Title: PF3D7_0925600 – Protein yippee-like in Plasmodium falciparum [Q8I2Q2]

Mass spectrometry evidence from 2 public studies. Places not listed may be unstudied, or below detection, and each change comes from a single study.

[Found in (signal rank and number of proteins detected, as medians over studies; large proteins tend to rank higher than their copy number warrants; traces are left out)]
  gametocytes  rank 2500 of 4300 (1 study)
  cultured cells  rank 2700 of 4100 (1 study)
  asexual blood stage (Plasmodium falciparum with Homo sapiens)  rank 3600 of 5900 (1 study)

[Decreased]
  Plasmodium falciparum parasites in cultured human red blood cells, whole cell lysate | GID1 knockout vs wild type | 2.7× (n=5)